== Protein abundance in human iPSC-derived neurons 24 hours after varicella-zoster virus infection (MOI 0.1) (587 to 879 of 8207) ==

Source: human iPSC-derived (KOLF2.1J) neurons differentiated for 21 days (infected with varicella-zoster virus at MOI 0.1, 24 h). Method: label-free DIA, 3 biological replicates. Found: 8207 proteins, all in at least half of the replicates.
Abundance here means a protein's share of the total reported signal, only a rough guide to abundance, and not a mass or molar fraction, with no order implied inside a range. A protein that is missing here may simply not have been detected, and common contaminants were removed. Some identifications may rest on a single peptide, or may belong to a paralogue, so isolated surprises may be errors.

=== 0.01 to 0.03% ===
{"symbol": "AARS1", "description": "Alanine--tRNA ligase, cytoplasmic"}
{"symbol": "ACSL4", "description": "Long-chain-fatty-acid--CoA ligase 4"}
{"symbol": "ACTR1B", "description": "Beta-centractin"}
{"symbol": "AKR1E2", "description": "1,5-anhydro-D-fructose reductase"}
{"symbol": "ALDOC", "description": "Fructose-bisphosphate aldolase C"}
{"symbol": "ANP32A/ANP32CP", "description": "Acidic leucine-rich nuclear phosphoprotein 32 family member A"}
{"symbol": "ANP32B", "description": "Acidic leucine-rich nuclear phosphoprotein 32 family member B"}
{"symbol": "AP1M1", "description": "AP-1 complex subunit mu-1"}
{"symbol": "APMAP", "description": "Adipocyte plasma membrane-associated protein"}
{"symbol": "ARCN1", "description": "Coatomer subunit delta"}
{"symbol": "ARFGEF1", "description": "Brefeldin A-inhibited guanine nucleotide-exchange protein 1"}
{"symbol": "ARL8B", "description": "ADP-ribosylation factor-like protein 8B"}
{"symbol": "ATIC", "description": "Bifunctional purine biosynthesis protein ATIC"}
{"symbol": "ATP1B3", "description": "Sodium/potassium-transporting ATPase subunit beta-3"}
{"symbol": "ATP6V1H", "description": "V-type proton ATPase subunit H"}
{"symbol": "ATXN10", "description": "Ataxin-10"}
{"symbol": "BASP1", "description": "Brain acid soluble protein 1"}
{"symbol": "BCAM", "description": "Basal cell adhesion molecule"}
{"symbol": "BLVRA", "description": "Biliverdin reductase A"}
{"symbol": "BSG", "description": "Basigin"}
{"symbol": "BZW2", "description": "eIF5-mimic protein 1"}
{"symbol": "CAB39L/CAB39", "description": "Calcium-binding protein 39-like"}
{"symbol": "CADPS", "description": "Calcium-dependent secretion activator 1"}
{"symbol": "CASK", "description": "Peripheral plasma membrane protein CASK"}
{"symbol": "CASP3", "description": "Caspase-3"}
{"symbol": "CCAR2", "description": "Cell cycle and apoptosis regulator protein 2"}
{"symbol": "CD200", "description": "OX-2 membrane glycoprotein"}
{"symbol": "CDK5", "description": "Cyclin-dependent kinase 5"}
{"symbol": "CEP170", "description": "Centrosomal protein of 170 kDa"}
{"symbol": "CFL2", "description": "Cofilin-2"}
{"symbol": "CKAP5", "description": "Cytoskeleton-associated protein 5"}
{"symbol": "CMAS", "description": "N-acylneuraminate cytidylyltransferase"}
{"symbol": "CNRIP1", "description": "CB1 cannabinoid receptor-interacting protein 1"}
{"symbol": "COPB1", "description": "Coatomer subunit beta"}
{"symbol": "COPB2", "description": "Coatomer subunit beta'"}
{"symbol": "CORO1B", "description": "Coronin-1B"}
{"symbol": "CORO2B", "description": "Coronin-2B"}
{"symbol": "CORO7", "description": "Coronin-7"}
{"symbol": "COX5B", "description": "Cytochrome c oxidase subunit 5B, mitochondrial"}
{"symbol": "COX6C", "description": "Cytochrome c oxidase subunit 6C"}
{"symbol": "CRIP2", "description": "Cysteine-rich protein 2"}
{"symbol": "CSE1L", "description": "Exportin-2"}
{"symbol": "CSK", "description": "Tyrosine-protein kinase CSK"}
{"symbol": "CSNK2A3/CSNK2A1", "description": "Casein kinase II subunit alpha 3"}
{"symbol": "CSTB", "description": "Cystatin-B"}
{"symbol": "CTNNA2/CTNNA1", "description": "Catenin alpha-2"}
{"symbol": "CTNND1", "description": "Catenin delta-1"}
{"symbol": "CTPS1/CTPS2", "description": "CTP synthase 1"}
{"symbol": "CYFIP2", "description": "Cytoplasmic FMR1-interacting protein 2"}
{"symbol": "DCTN1", "description": "Dynactin subunit 1"}
{"symbol": "DDB1", "description": "DNA damage-binding protein 1"}
{"symbol": "DDX1", "description": "ATP-dependent RNA helicase DDX1"}
{"symbol": "DDX3X/DDX3Y", "description": "ATP-dependent RNA helicase DDX3X"}
{"symbol": "DDX6", "description": "Probable ATP-dependent RNA helicase DDX6"}
{"symbol": "DENR", "description": "Density-regulated protein"}
{"symbol": "DHCR24", "description": "Delta(24)-sterol reductase"}
{"symbol": "DLD", "description": "Dihydrolipoyl dehydrogenase, mitochondrial"}
{"symbol": "DNAJA2", "description": "DnaJ homolog subfamily A member 2"}
{"symbol": "DPP3", "description": "Dipeptidyl peptidase 3"}
{"symbol": "DTD1", "description": "D-aminoacyl-tRNA deacylase 1"}
{"symbol": "DYNC1I2", "description": "Cytoplasmic dynein 1 intermediate chain 2"}
{"symbol": "DYNC1LI2", "description": "Cytoplasmic dynein 1 light intermediate chain 2"}
{"symbol": "DYNLRB1", "description": "Dynein light chain roadblock-type 1"}
{"symbol": "EBP", "description": "3-beta-hydroxysteroid-Delta(8),Delta(7)-isomerase"}
{"symbol": "ECH1", "description": "Delta(3,5)-Delta(2,4)-dienoyl-CoA isomerase, mitochondrial"}
{"symbol": "EEF1B2", "description": "Elongation factor 1-beta"}
{"symbol": "EHD3/EHD1", "description": "EH domain-containing protein 3"}
{"symbol": "EIF3A", "description": "Eukaryotic translation initiation factor 3 subunit A"}
{"symbol": "EIF3CL/EIF3C", "description": "Eukaryotic translation initiation factor 3 subunit C-like protein"}
{"symbol": "EIF4A3", "description": "Eukaryotic initiation factor 4A-III"}
{"symbol": "EIF4E", "description": "Eukaryotic translation initiation factor 4E"}
{"symbol": "EIF4G2", "description": "Eukaryotic translation initiation factor 4 gamma 2"}
{"symbol": "EIF4H", "description": "Eukaryotic translation initiation factor 4H"}
{"symbol": "EIF5", "description": "Eukaryotic translation initiation factor 5"}
{"symbol": "ELAVL3", "description": "ELAV-like protein 3"}
{"symbol": "ELOC", "description": "Elongin-C"}
{"symbol": "EPB41L3", "description": "Band 4.1-like protein 3"}
{"symbol": "ERP29", "description": "Endoplasmic reticulum resident protein 29"}
{"symbol": "ERP44", "description": "Endoplasmic reticulum resident protein 44"}
{"symbol": "ETF1", "description": "Eukaryotic peptide chain release factor subunit 1"}
{"symbol": "ETFB", "description": "Electron transfer flavoprotein subunit beta"}
{"symbol": "FARSA", "description": "Phenylalanine--tRNA ligase alpha subunit"}
{"symbol": "FBLL1", "description": "RNA 2'-O-methyltransferase FBLL1"}
{"symbol": "FDFT1", "description": "Squalene synthase"}
{"symbol": "FKBP4", "description": "Peptidyl-prolyl cis-trans isomerase FKBP4"}
{"symbol": "FYN/SRC/YES1", "description": "Tyrosine-protein kinase Fyn"}
{"symbol": "G6PD", "description": "Glucose-6-phosphate 1-dehydrogenase"}
{"symbol": "GAA", "description": "Lysosomal alpha-glucosidase"}
{"symbol": "GART", "description": "Trifunctional purine biosynthetic protein adenosine-3"}
{"symbol": "GATD3", "description": "Glutamine amidotransferase-like class 1 domain-containing protein 3, mitochondrial"}
{"symbol": "GDAP1", "description": "Ganglioside-induced differentiation-associated protein 1"}
{"symbol": "GNAI1", "description": "Guanine nucleotide-binding protein G(i) subunit alpha-1"}
{"symbol": "GNAI3", "description": "Guanine nucleotide-binding protein G(i) subunit alpha-3"}
{"symbol": "GNAZ", "description": "Guanine nucleotide-binding protein G(z) subunit alpha"}
{"symbol": "GNG2", "description": "Guanine nucleotide-binding protein G(I)/G(S)/G(O) subunit gamma-2"}
{"symbol": "GPHN", "description": "Gephyrin"}
{"symbol": "GSK3A/GSK3B", "description": "Glycogen synthase kinase-3 alpha"}
{"symbol": "GSR", "description": "Glutathione reductase, mitochondrial"}
{"symbol": "GSTM3", "description": "Glutathione S-transferase Mu 3"}
{"symbol": "GSTO1", "description": "Glutathione S-transferase omega-1"}
{"symbol": "HADHA", "description": "Trifunctional enzyme subunit alpha, mitochondrial"}
{"symbol": "HARS1/HARS2", "description": "Histidine--tRNA ligase, cytoplasmic"}
{"symbol": "HDGF", "description": "Hepatoma-derived growth factor"}
{"symbol": "HDGFL3", "description": "Hepatoma-derived growth factor-related protein 3"}
{"symbol": "HDHD2", "description": "Haloacid dehalogenase-like hydrolase domain-containing protein 2"}
{"symbol": "HMGCS1", "description": "Hydroxymethylglutaryl-CoA synthase, cytoplasmic"}
{"symbol": "HNRNPH2", "description": "Heterogeneous nuclear ribonucleoprotein H2"}
{"symbol": "HSD17B12", "description": "Very-long-chain 3-oxoacyl-CoA reductase"}
{"symbol": "IARS1", "description": "Isoleucine--tRNA ligase, cytoplasmic"}
{"symbol": "IGF2BP2", "description": "Insulin-like growth factor 2 mRNA-binding protein 2"}
{"symbol": "IGF2BP3", "description": "Insulin-like growth factor 2 mRNA-binding protein 3"}
{"symbol": "IMMT", "description": "MICOS complex subunit MIC60"}
{"symbol": "IMPDH2", "description": "Inosine-5'-monophosphate dehydrogenase 2"}
{"symbol": "IPO7", "description": "Importin-7"}
{"symbol": "ITGB1", "description": "Integrin beta-1"}
{"symbol": "KARS1", "description": "Lysine--tRNA ligase"}
{"symbol": "KIF2A", "description": "Kinesin-like protein KIF2A"}
{"symbol": "KPNA3", "description": "Importin subunit alpha-4"}
{"symbol": "LANCL1", "description": "Glutathione S-transferase LANCL1"}
{"symbol": "LANCL2", "description": "LanC-like protein 2"}
{"symbol": "LIN28A", "description": "Protein lin-28 homolog A"}
{"symbol": "LMAN2", "description": "Vesicular integral-membrane protein VIP36"}
{"symbol": "LRPPRC", "description": "Leucine-rich PPR motif-containing protein, mitochondrial"}
{"symbol": "LRRC47", "description": "Leucine-rich repeat-containing protein 47"}
{"symbol": "LRRC59", "description": "Leucine-rich repeat-containing protein 59"}
{"symbol": "LRRK1", "description": "Leucine-rich repeat serine/threonine-protein kinase 1"}
{"symbol": "LUC7L2", "description": "Putative RNA-binding protein Luc7-like 2"}
{"symbol": "LYPLA2", "description": "Acyl-protein thioesterase 2"}
{"symbol": "MAP2K6", "description": "Dual specificity mitogen-activated protein kinase kinase 6"}
{"symbol": "MAPK1", "description": "Mitogen-activated protein kinase 1"}
{"symbol": "MAPK8", "description": "Mitogen-activated protein kinase 8"}
{"symbol": "MARCKSL1", "description": "MARCKS-related protein"}
{"symbol": "MCTS1", "description": "Malignant T-cell-amplified sequence 1"}
{"symbol": "ME2", "description": "NAD-dependent malic enzyme, mitochondrial"}
{"symbol": "MPDU1", "description": "Mannose-P-dolichol utilization defect 1 protein"}
{"symbol": "MYADM", "description": "Myeloid-associated differentiation marker"}
{"symbol": "MYH9", "description": "Myosin-9"}
{"symbol": "NAP1L1", "description": "Nucleosome assembly protein 1-like 1"}
{"symbol": "NAP1L4", "description": "Nucleosome assembly protein 1-like 4"}
{"symbol": "NAPA", "description": "Alpha-soluble NSF attachment protein"}
{"symbol": "NARS1", "description": "Asparagine--tRNA ligase, cytoplasmic"}
{"symbol": "NCAM2", "description": "Neural cell adhesion molecule 2"}
{"symbol": "NCKAP1", "description": "Nck-associated protein 1"}
{"symbol": "NDRG4", "description": "Protein NDRG4"}
{"symbol": "NDUFA4", "description": "Cytochrome c oxidase subunit NDUFA4"}
{"symbol": "NDUFA9", "description": "NADH dehydrogenase [ubiquinone] 1 alpha subcomplex subunit 9, mitochondrial"}
{"symbol": "NDUFB10", "description": "NADH dehydrogenase [ubiquinone] 1 beta subcomplex subunit 10"}
{"symbol": "NDUFS1", "description": "NADH-ubiquinone oxidoreductase 75 kDa subunit, mitochondrial"}
{"symbol": "NDUFS2", "description": "NADH dehydrogenase [ubiquinone] iron-sulfur protein 2, mitochondrial"}
{"symbol": "NDUFS3", "description": "NADH dehydrogenase [ubiquinone] iron-sulfur protein 3, mitochondrial"}
{"symbol": "NDUFS7", "description": "NADH dehydrogenase [ubiquinone] iron-sulfur protein 7, mitochondrial"}
{"symbol": "NEDD4L", "description": "E3 ubiquitin-protein ligase NEDD4-like"}
{"symbol": "NOP58", "description": "Nucleolar protein 58"}
{"symbol": "NOVA1", "description": "RNA-binding protein Nova-1"}
{"symbol": "NPTN", "description": "Neuroplastin"}
{"symbol": "NUDC", "description": "Nuclear migration protein nudC"}
{"symbol": "NUDT21", "description": "Cleavage and polyadenylation specificity factor subunit 5"}
{"symbol": "NUDT3", "description": "Diphosphoinositol polyphosphate phosphohydrolase 1"}
{"symbol": "OGA", "description": "Protein O-GlcNAcase"}
{"symbol": "OGDH", "description": "2-oxoglutarate dehydrogenase complex component E1"}
{"symbol": "OPA1", "description": "Dynamin-like GTPase OPA1, mitochondrial"}
{"symbol": "OSBPL8", "description": "Oxysterol-binding protein-related protein 8"}
{"symbol": "OXSR1", "description": "Serine/threonine-protein kinase OSR1"}
{"symbol": "P4HB", "description": "Protein disulfide-isomerase"}
{"symbol": "PA2G4", "description": "Proliferation-associated protein 2G4"}
{"symbol": "PABPC4", "description": "Polyadenylate-binding protein 4"}
{"symbol": "PAICS", "description": "Bifunctional phosphoribosylaminoimidazole carboxylase/phosphoribosylaminoimidazole succinocarboxamide synthetase"}
{"symbol": "PAK1", "description": "Serine/threonine-protein kinase PAK 1"}
{"symbol": "PCBP3", "description": "Poly(rC)-binding protein 3"}
{"symbol": "PCYOX1", "description": "Prenylcysteine oxidase 1"}
{"symbol": "PDAP1", "description": "28 kDa heat- and acid-stable phosphoprotein"}
{"symbol": "PDIA4", "description": "Protein disulfide-isomerase A4"}
{"symbol": "PEPD", "description": "Xaa-Pro dipeptidase"}
{"symbol": "PFKL", "description": "ATP-dependent 6-phosphofructokinase, liver type"}
{"symbol": "PIN1", "description": "Peptidyl-prolyl cis-trans isomerase NIMA-interacting 1"}
{"symbol": "PIP4K2B", "description": "Phosphatidylinositol 5-phosphate 4-kinase type-2 beta"}
{"symbol": "PLCG1", "description": "1-phosphatidylinositol 4,5-bisphosphate phosphodiesterase gamma-1"}
{"symbol": "PLPPR1", "description": "Phospholipid phosphatase-related protein type 1"}
{"symbol": "PLXNA4", "description": "Plexin-A4"}
{"symbol": "PPA2", "description": "Inorganic pyrophosphatase 2, mitochondrial"}
{"symbol": "PPME1", "description": "Protein phosphatase methylesterase 1"}
{"symbol": "PPP1CB", "description": "Serine/threonine-protein phosphatase PP1-beta catalytic subunit"}
{"symbol": "PPP2R5D", "description": "Serine/threonine-protein phosphatase 2A 56 kDa regulatory subunit delta isoform"}
{"symbol": "PPP3CA", "description": "Protein phosphatase 3 catalytic subunit alpha"}
{"symbol": "PPP3CB/PPP3CA/PPP3CC", "description": "Serine/threonine-protein phosphatase 2B catalytic subunit beta isoform"}
{"symbol": "PRAF2", "description": "PRA1 family protein 2"}
{"symbol": "PREP", "description": "Prolyl endopeptidase"}
{"symbol": "PRKAR2A", "description": "cAMP-dependent protein kinase type II-alpha regulatory subunit"}
{"symbol": "PRKDC", "description": "DNA-dependent protein kinase catalytic subunit"}
{"symbol": "PRKRA", "description": "Interferon-inducible double-stranded RNA-dependent protein kinase activator A"}
{"symbol": "PRMT5", "description": "Protein arginine N-methyltransferase 5"}
{"symbol": "PSAP", "description": "Prosaposin"}
{"symbol": "PSMA2", "description": "Proteasome subunit alpha type-2"}
{"symbol": "PSMA3", "description": "Proteasome subunit alpha type-3"}
{"symbol": "PSMA5", "description": "Proteasome subunit alpha type-5"}
{"symbol": "PSMB1", "description": "Proteasome subunit beta type-1"}
{"symbol": "PSMB3", "description": "Proteasome subunit beta type-3"}
{"symbol": "PSMB5", "description": "Proteasome subunit beta type-5"}
{"symbol": "PSMD1", "description": "26S proteasome non-ATPase regulatory subunit 1"}
{"symbol": "PSMD12", "description": "26S proteasome non-ATPase regulatory subunit 12"}
{"symbol": "PSMD13", "description": "26S proteasome non-ATPase regulatory subunit 13"}
{"symbol": "PSMD14", "description": "26S proteasome non-ATPase regulatory subunit 14"}
{"symbol": "PSMD3", "description": "26S proteasome non-ATPase regulatory subunit 3"}
{"symbol": "PSMD6", "description": "26S proteasome non-ATPase regulatory subunit 6"}
{"symbol": "PTBP2", "description": "Polypyrimidine tract-binding protein 2"}
{"symbol": "PTPN1", "description": "Tyrosine-protein phosphatase non-receptor type 1"}
{"symbol": "QDPR", "description": "Dihydropteridine reductase"}
{"symbol": "QPRT", "description": "Nicotinate-nucleotide pyrophosphorylase [carboxylating]"}
{"symbol": "RAB33B", "description": "Ras-related protein Rab-33B"}
{"symbol": "RAB5B", "description": "Ras-related protein Rab-5B"}
{"symbol": "RAB8A/RAB8B", "description": "Ras-related protein Rab-8A"}
{"symbol": "RANBP1", "description": "Ran-specific GTPase-activating protein"}
{"symbol": "RAP1GDS1", "description": "Rap1 GTPase-GDP dissociation stimulator 1"}
{"symbol": "RBM4B/RBM4", "description": "RNA-binding protein 4B"}
{"symbol": "RDH11", "description": "Retinol dehydrogenase 11"}
{"symbol": "REEP5", "description": "Receptor expression-enhancing protein 5"}
{"symbol": "RHOB", "description": "Rho-related GTP-binding protein RhoB"}
{"symbol": "RO60", "description": "RNA-binding protein RO60"}
{"symbol": "RPL19", "description": "Large ribosomal subunit protein eL19"}
{"symbol": "RPL34", "description": "Large ribosomal subunit protein eL34"}
{"symbol": "RPL36", "description": "Large ribosomal subunit protein eL36"}
{"symbol": "RPL5", "description": "Large ribosomal subunit protein uL18"}
{"symbol": "RPN2", "description": "Dolichyl-diphosphooligosaccharide--protein glycosyltransferase subunit 2"}
{"symbol": "RPS12", "description": "Small ribosomal subunit protein eS12"}
{"symbol": "RPS17", "description": "Small ribosomal subunit protein eS17"}
{"symbol": "RPS19", "description": "Small ribosomal subunit protein eS19"}
{"symbol": "RPS21", "description": "Small ribosomal subunit protein eS21"}
{"symbol": "RTCB", "description": "RNA-splicing ligase RtcB homolog"}
{"symbol": "RUVBL1", "description": "RuvB-like 1"}
{"symbol": "SAFB", "description": "Scaffold attachment factor B1"}
{"symbol": "SAR1A", "description": "Small COPII coat GTPase SAR1A"}
{"symbol": "SCCPDH", "description": "Saccharopine dehydrogenase-like oxidoreductase"}
{"symbol": "SEC22B", "description": "Vesicle-trafficking protein SEC22b"}
{"symbol": "SEPTIN9", "description": "Septin-9"}
{"symbol": "SERBP1", "description": "SERPINE1 mRNA-binding protein 1"}
{"symbol": "SFXN1", "description": "Sideroflexin-1"}
{"symbol": "SH3BGRL", "description": "Adapter SH3BGRL"}
{"symbol": "SH3BGRL3", "description": "SH3 domain-binding glutamic acid-rich-like protein 3"}
{"symbol": "SLC25A1", "description": "Tricarboxylate transport protein, mitochondrial"}
{"symbol": "SLC25A13", "description": "Electrogenic aspartate/glutamate antiporter SLC25A13, mitochondrial"}
{"symbol": "SLC25A22", "description": "Mitochondrial glutamate carrier 1"}
{"symbol": "SLC2A1", "description": "Solute carrier family 2, facilitated glucose transporter member 1"}
{"symbol": "SLC2A3/SLC2A14", "description": "Solute carrier family 2, facilitated glucose transporter member 3"}
{"symbol": "SMS", "description": "Spermine synthase"}
{"symbol": "SNAP25", "description": "Synaptosomal-associated protein 25"}
{"symbol": "SND1", "description": "Staphylococcal nuclease domain-containing protein 1"}
{"symbol": "SNRPA1", "description": "U2 small nuclear ribonucleoprotein A'"}
{"symbol": "SNRPB", "description": "Small nuclear ribonucleoprotein-associated proteins B and B'"}
{"symbol": "SNRPG/SNRPGP15", "description": "Small nuclear ribonucleoprotein G"}
{"symbol": "SNX12", "description": "Sorting nexin-12"}
{"symbol": "SRM", "description": "Spermidine synthase"}
{"symbol": "SRP9", "description": "Signal recognition particle 9 kDa protein"}
{"symbol": "SSBP1", "description": "Single-stranded DNA-binding protein, mitochondrial"}
{"symbol": "STMN2", "description": "Stathmin-2"}
{"symbol": "STOML2", "description": "Stomatin-like protein 2, mitochondrial"}
{"symbol": "STRAP", "description": "Serine-threonine kinase receptor-associated protein"}
{"symbol": "SUGT1", "description": "Protein SGT1 homolog"}
{"symbol": "SURF4", "description": "Surfeit locus protein 4"}
{"symbol": "SV2A", "description": "Synaptic vesicle glycoprotein 2A"}
{"symbol": "SYN1", "description": "Synapsin-1"}
{"symbol": "SYNGR3", "description": "Synaptogyrin-3"}
{"symbol": "SYNJ1", "description": "Synaptojanin-1"}
{"symbol": "SYT11", "description": "Synaptotagmin-11"}
{"symbol": "TARS3/TARS1", "description": "Threonine--tRNA ligase 2, cytoplasmic"}
{"symbol": "TMED2", "description": "Transmembrane emp24 domain-containing protein 2"}
{"symbol": "TMEM167A", "description": "Protein kish-A"}
{"symbol": "TMEM30A", "description": "Cell cycle control protein 50A"}
{"symbol": "TMEM97", "description": "Sigma intracellular receptor 2"}
{"symbol": "TMSB10", "description": "Thymosin beta-10"}
{"symbol": "TNPO1", "description": "Transportin-1"}
{"symbol": "TOMM70", "description": "Mitochondrial import receptor subunit TOM70"}
{"symbol": "TOP2B", "description": "DNA topoisomerase 2-beta"}
{"symbol": "TP53BP1", "description": "TP53-binding protein 1"}
{"symbol": "TPM4", "description": "Tropomyosin alpha-4 chain"}
{"symbol": "TXNDC17", "description": "Thioredoxin domain-containing protein 17"}
{"symbol": "TXNRD1", "description": "Thioredoxin reductase 1, cytoplasmic"}
{"symbol": "UBE2D3/UBE2D2", "description": "Ubiquitin-conjugating enzyme E2 D3"}
{"symbol": "UBE2I", "description": "SUMO-conjugating enzyme UBC9"}
{"symbol": "UBE2L3/UBE2L5", "description": "Ubiquitin-conjugating enzyme E2 L3"}
{"symbol": "UGP2", "description": "UTP--glucose-1-phosphate uridylyltransferase"}
{"symbol": "UQCR10", "description": "Cytochrome b-c1 complex subunit 9"}
{"symbol": "UQCRC1", "description": "Cytochrome b-c1 complex subunit 1, mitochondrial"}
{"symbol": "UQCRC2", "description": "Cytochrome b-c1 complex subunit 2, mitochondrial"}
{"symbol": "UQCRFS1/UQCRFS1P1", "description": "Cytochrome b-c1 complex subunit Rieske, mitochondrial"}
{"symbol": "VARS1", "description": "Valine--tRNA ligase"}
{"symbol": "VCL", "description": "Vinculin"}
{"symbol": "VPS26B", "description": "Vacuolar protein sorting-associated protein 26B"}
{"symbol": "VPS4A", "description": "Vacuolar protein sorting-associated protein 4A"}
{"symbol": "WDR47", "description": "WD repeat-containing protein 47"}
{"symbol": "XPNPEP1", "description": "Xaa-Pro aminopeptidase 1"}
{"symbol": "XPO1", "description": "Exportin-1"}
{"symbol": "YKT6", "description": "Synaptobrevin homolog YKT6"}
{"symbol": "ZC2HC1A", "description": "Zinc finger C2HC domain-containing protein 1A"}